**ftsY Signal recognition particle receptor FtsY in Pseudomonas putida**

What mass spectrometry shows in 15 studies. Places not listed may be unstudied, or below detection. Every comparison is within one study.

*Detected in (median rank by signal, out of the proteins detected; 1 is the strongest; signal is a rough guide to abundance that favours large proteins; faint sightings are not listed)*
  cultured cells [rank 540 of 2000 (15 studies, middle half 460 to 590)]

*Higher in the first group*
  acetate-evolved clone vs parental strain, both grown in 100 mM acetate — genome-reduced Pseudomonas putida KT2440 SEM1.4 cells grown on acetate minimal medium — 1.6-fold (n=4)

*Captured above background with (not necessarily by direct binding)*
  PQQ2 probe vs native PQQ — Pseudomonas putida KT2440 cells labeled in situ and enriched on streptavidin — 2.6-fold (n=4)